**Homo sapiens Immunoglobulin kappa variable 1D-16 (IGKV1D-16)**

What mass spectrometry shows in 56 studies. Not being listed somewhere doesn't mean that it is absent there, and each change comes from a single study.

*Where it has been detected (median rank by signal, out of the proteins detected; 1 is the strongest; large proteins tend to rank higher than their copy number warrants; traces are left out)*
  blood serum | #190 of 420 (10 studies, middle half 180 to 240)
  surgical drain fluid | #400 of 1700 (1 study)
  blood plasma | #200 of 370 (31 studies, middle half 180 to 240)
  drain fluid | #420 of 1500 (1 study)
  dermal interstitial fluid | #240 of 480 (1 study)
  tear fluid | #580 of 2400 (3 studies, 430 to 1100)
  bronchoalveolar lavage fluid | #530 of 1800 (1 study)
  feces | #410 of 610 (1 study)
  cerebrospinal fluid | #620 of 1400 (2 studies, 580 to 670)
  aortic valve | #1500 of 3800 (1 study)
  liver metastasis | #4400 of 7000 (1 study)
  colorectal tumor | #6100 of 10000 (1 study)

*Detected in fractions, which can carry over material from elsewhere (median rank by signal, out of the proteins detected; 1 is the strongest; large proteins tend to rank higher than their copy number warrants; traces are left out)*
  blood plasma, extracellular vesicles | #230 of 1100 (2 studies, 220 to 230)
  urine, extracellular vesicles | #380 of 2800 (2 studies, 100 to 650)
  blood plasma, depleted of abundant proteins | #580 of 2200 (1 study)

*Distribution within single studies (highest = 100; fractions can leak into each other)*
  fractions of blood plasma: whole 100, extracellular vesicles 54

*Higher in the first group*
  biliary atresia vs healthy controls [blood plasma of infants]: 2.4-fold (n=9)

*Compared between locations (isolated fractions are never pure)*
  EV-rich SEC fraction vs bulk protein SEC fraction [Homo sapiens ascites]: 8.3-fold lower (n=12)